# Effect of a methyl-CpG-binding mutation (R22C) on the MBD1 reader proximity proteome in mouse embryonic stem cells

Mouse embryonic stem cells expressed the MBD1 methyl-CpG-binding domain fused to the biotin ligase BASU, either wild type or carrying the R22C substitution, which disrupts recognition of methylated DNA. Comparing streptavidin-enriched nuclear proteins from the mutant with those from the wild-type reader shows which proximity labelling depends on binding to methylated CpG.

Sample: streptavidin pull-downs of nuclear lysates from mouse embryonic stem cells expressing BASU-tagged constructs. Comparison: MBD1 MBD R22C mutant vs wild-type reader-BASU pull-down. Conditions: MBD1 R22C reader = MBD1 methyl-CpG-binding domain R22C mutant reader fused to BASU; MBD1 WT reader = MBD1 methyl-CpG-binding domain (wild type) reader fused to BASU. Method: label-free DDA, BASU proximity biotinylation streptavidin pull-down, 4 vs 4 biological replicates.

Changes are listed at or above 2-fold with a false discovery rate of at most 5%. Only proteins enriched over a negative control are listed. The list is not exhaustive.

Of 562 proteins compared, none was higher and 43 lower in “MBD1 R22C reader” than in “MBD1 WT reader”.

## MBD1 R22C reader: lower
Inner centromere protein (Incenp) [Q9WU62]  19x, 3/3 agree
Origin recognition complex subunit 1 (Orc1) [Q9Z1N2]  14x, 4/4 agree
Zinc finger protein castor homolog 1 (Casz1) [Q9CWL2]  6x, 4/4 agree
Structural maintenance of chromosomes protein 1A (Smc1a) [Q9CU62]  5.8x, 4/4 agree
Origin recognition complex subunit 3 (Orc3) [Q9JK30]  5.3x, 2/2 agree
Transcription intermediary factor 1-alpha (Trim24) [Q64127]  5.2x, 4/4 agree
E3 ubiquitin-protein ligase SHPRH (Shprh) [Q7TPQ3]  5x, 3/3 agree
E3 SUMO-protein ligase PIAS4 (Pias4) [Q9JM05]  4.8x, 4/4 agree
Zinc finger protein 518B (Znf518b) [B2RRE4]  4.5x, 4/4 agree
Methyl-CpG-binding domain protein 1 (Mbd1) [Q9Z2E2]  4.5x, 4/4 agree
Leucine-rich repeat and WD repeat-containing protein 1 (LRWD1) [Q8BUI3]  4.3x, 2/2 agree
Tyrosine-protein kinase BAZ1B (Baz1b) [Q9Z277]  3.9x, 4/4 agree
Q6PHP4  3.8x, 3/3 agree
Origin recognition complex subunit 2 (Orc2) [Q60862]  3.8x, 4/4 agree
Cytokine-like nuclear factor N-PAC (Glyr1) [Q922P9]  3.8x, 4/4 agree
Transcriptional regulator ATRX (Atrx) [Q61687]  3.3x, 4/4 agree
Lysine-specific demethylase 2A (Kdm2a) [P59997]  3.2x, 3/3 agree
N-acylneuraminate cytidylyltransferase (Cmas) [Q99KK2]  3.1x, 2/2 agree
Protein Jumonji (Jarid2) [Q62315]  3x, 4/4 agree
E3 ubiquitin-protein ligase TRIP12 (Trip12) [G5E870]  2.8x, 4/4 agree
PWWP domain-containing DNA repair factor 3A (Pwwp3a) [Q6DID5]  2.7x, 4/4 agree
Structural maintenance of chromosomes flexible hinge domain-containing protein 1 (Smchd1) [Q6P5D8]  2.7x, 4/4 agree
Sister chromatid cohesion protein PDS5 homolog B (Pds5b) [Q4VA53]  2.6x, 4/4 agree
Protein BUD31 homolog (Bud31) [Q6PGH1]  2.6x, 4/4 agree
Zinc finger protein 292 (Zfp292) [Q9Z2U2]  2.5x, 4/4 agree
Nuclear mitotic apparatus protein 1 (Numa1) [E9Q7G0]  2.5x, 4/4 agree
Kinesin-like protein KIF22 (Kif22) [Q3V300]  2.5x, 4/4 agree
Proliferation marker protein Ki-67 (Mki67) [E9PVX6]  2.5x, 4/4 agree
Transcription factor Gibbin (Ahdc1) [Q6PAL7]  2.5x, 4/4 agree
DNA (cytosine-5)-methyltransferase 1 (Dnmt1) [P13864]  2.5x, 4/4 agree
Activity-dependent neuroprotector homeobox protein 2 (Adnp2) [Q8CHC8]  2.5x, 4/4 agree
Sororin (Cdca5) [Q9CPY3]  2.4x, 4/4 agree
Targeting protein for Xklp2 (Tpx2) [A2APB8]  2.4x, 4/4 agree
Recombining binding protein suppressor of hairless (Rbpj) [P31266]  2.4x, 4/4 agree
Protein Wiz (Wiz) [O88286]  2.3x, 4/4 agree
Zinc finger protein 280B (Zfp280b) [Q505F4]  2.3x, 4/4 agree
Bromodomain adjacent to zinc finger domain protein 2A (Baz2a) [Q91YE5]  2.2x, 4/4 agree
Lymphocyte-specific helicase (Hells) [Q60848]  2.2x, 4/4 agree
E3 ubiquitin-protein ligase UHRF1 (Uhrf1) [Q8VDF2]  2.2x, 4/4 agree
Lamina-associated polypeptide 2, isoforms alpha/zeta (Tmpo) [Q61033]  2.2x, 4/4 agree
Pogo transposable element with ZNF domain (Pogz) [Q8BZH4]  2.1x, 4/4 agree
PC4 and SFRS1-interacting protein (Psip1) [Q99JF8]  2.1x, 4/4 agree
Zinc finger, MYND-type containing 8 (Zmynd8) [A2A484]  2x, 4/4 agree

Proteins lost with the mutant reader are largely the same heterochromatin and pericentric factors enriched by the wild-type reader, such as INCENP, ORC1, ORC2, ORC3, LRWD1, ATRX, SMCHD1 and UHRF1. The lower MBD1 signal may partly reflect the altered peptide at the mutation site or differing construct levels, not only loss of binding.